Macaca fascicularis CELF2 (CUGBP Elav-like family member 2)

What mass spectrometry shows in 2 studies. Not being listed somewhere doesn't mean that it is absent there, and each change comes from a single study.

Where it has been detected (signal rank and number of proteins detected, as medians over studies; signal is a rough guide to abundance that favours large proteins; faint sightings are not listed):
• cerebral cortex | #1200 of 5300 (1 study)
• spinal cord | #3400 of 5200 (1 study)

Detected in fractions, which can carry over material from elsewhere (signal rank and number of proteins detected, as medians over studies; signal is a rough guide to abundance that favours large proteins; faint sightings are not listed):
• cerebral cortex, synaptosomes | #1400 of 7900 (1 study)